Title: Med16 (Mediator of RNA polymerase II transcription subunit 16), Rattus norvegicus [A0A1W2Q603]

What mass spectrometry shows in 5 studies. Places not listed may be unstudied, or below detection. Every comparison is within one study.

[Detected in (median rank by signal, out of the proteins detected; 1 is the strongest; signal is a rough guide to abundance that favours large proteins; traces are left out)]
heart primordium; no. 3800 of 7200 (1 study)
INS-1E cells; no. 4700 of 10000 (1 study)
NR8383 cells; no. 3600 of 6000 (1 study)
primitive heart tube; no. 4000 of 7100 (1 study)
neurointermediate lobe of pituitary; no. 4800 of 7400 (2 studies, 4600 to 5000)

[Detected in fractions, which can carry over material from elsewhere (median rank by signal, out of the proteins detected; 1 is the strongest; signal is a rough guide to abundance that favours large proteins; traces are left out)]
INS-1E cells, nucleus; no. 2500 of 9300 (1 study)

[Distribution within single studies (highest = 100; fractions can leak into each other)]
fractions of INS-1E cells: nucleus 100, membranes 71, whole 33, cytoplasm 6

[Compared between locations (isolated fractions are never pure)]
cytoplasm vs total lysate, in Rattus norvegicus INS-1E cells: 7.3× lower (n=3)
membrane fraction vs total lysate, in Rattus norvegicus INS-1E cells: 1.7× higher (n=3)
nucleus vs total lysate, in Rattus norvegicus INS-1E cells: 2.8× higher (n=3)